Caenorhabditis elegans UPF0506 domain-containing protein (C17H12.11)

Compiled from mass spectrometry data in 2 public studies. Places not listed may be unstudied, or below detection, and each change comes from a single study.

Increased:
  whole adult C. elegans worms | day 15 vs day 1 of adulthood, wild type | 5.5x (n=4)
  whole adult Caenorhabditis elegans worms fed E. coli HT115 | tif-1A RNAi vs control RNAi at adult day 12 | 2x (n=5)
  whole adult Caenorhabditis elegans worms fed E. coli HT115 | adult day 12 vs adult day 2, both control RNAi | quantified only in control day 12 (n=5)